Title: Sodium/potassium-transporting ATPase subunit alpha (APZ42_022611), Daphnia magna

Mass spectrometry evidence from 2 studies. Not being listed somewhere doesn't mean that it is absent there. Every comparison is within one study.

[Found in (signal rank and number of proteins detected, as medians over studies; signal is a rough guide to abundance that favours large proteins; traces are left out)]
• gut	rank 96 of 5000 (1 study)
• whole body	rank 140 of 4400 (1 study)
• whole organism	rank 460 of 2300 (1 study)